A0A0R0IZU0 (UBA domain-containing protein), Glycine max

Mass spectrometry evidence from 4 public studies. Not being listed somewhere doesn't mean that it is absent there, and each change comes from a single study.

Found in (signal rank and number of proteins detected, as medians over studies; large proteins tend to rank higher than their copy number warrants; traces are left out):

- alternative protein food	no. 1800 of 4300 (1 study)
- seed	no. 1600 of 3500 (1 study)
- leaf	no. 3000 of 4500 (2 studies, 1100 to 4900)